Chaetomium thermophilum LEM-like domain-containing protein (CTHT_0059670)

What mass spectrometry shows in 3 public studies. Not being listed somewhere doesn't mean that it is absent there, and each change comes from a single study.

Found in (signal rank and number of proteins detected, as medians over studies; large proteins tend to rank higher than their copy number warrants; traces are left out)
- mycelium; no. 1200 of 3700 (1 study)
- cultured cells; no. 3100 of 5000 (1 study)

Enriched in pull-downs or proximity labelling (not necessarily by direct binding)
- SND3-TwinStrep/CCDC47-FLAG pull-down vs wild-type control pull-down, both in the ribosome-pellet fraction, in ribosome-pellet fraction of anti-FLAG pull-downs from Chaetomium thermophilum membranes: quantified only in SND3/CCDC47 pellet (n=4)